## Os09g0491676 Os09g0491676 protein in Oryza sativa

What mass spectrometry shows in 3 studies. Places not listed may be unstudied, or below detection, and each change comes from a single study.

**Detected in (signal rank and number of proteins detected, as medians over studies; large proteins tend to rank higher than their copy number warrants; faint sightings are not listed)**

seed — rank 2700 of 6000 (1 study)
leaf — rank 4300 of 7500 (3 studies, 3100 to 4500)

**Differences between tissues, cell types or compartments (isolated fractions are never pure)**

Oryza sativa; seed vs leaf: 1.9-fold higher (n=3)